PP_5209 (Flagellar protein FliL), Pseudomonas putida

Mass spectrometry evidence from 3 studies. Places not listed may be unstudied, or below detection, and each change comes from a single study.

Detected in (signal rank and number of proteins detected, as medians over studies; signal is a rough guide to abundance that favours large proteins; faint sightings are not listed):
• cultured cells  #2100 of 3200 (2 studies, 1700 to 2500)

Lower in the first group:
• 24 h vs 8 h in deepwell plates [Pseudomonas putida KT2440 engineered strain 2595]: quantified only in deepwell 8 h (n=3)
• 48 h vs 8 h in tubes [Pseudomonas putida KT2440 engineered strain 2595]: quantified only in tube 8 h (n=3)
• 50 uM PQQ vs DMSO, start-phase culture [Pseudomonas putida KT2440 cells]: 2.1x (n=4)